# GNPAT (Dihydroxyacetone phosphate acyltransferase) in Chlorocebus sabaeus [A0A0D9RD61]

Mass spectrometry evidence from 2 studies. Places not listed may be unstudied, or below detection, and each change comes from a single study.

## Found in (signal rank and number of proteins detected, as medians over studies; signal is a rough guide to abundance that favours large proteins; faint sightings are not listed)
Vero E6 cells (Chlorocebus sabaeus with Severe acute respiratory syndrome coronavirus 2): no. 2200 of 6100 (1 study)
Vero E6 cells: no. 2300 of 6100 (1 study)
COS-7 cells: no. 2700 of 7900 (1 study)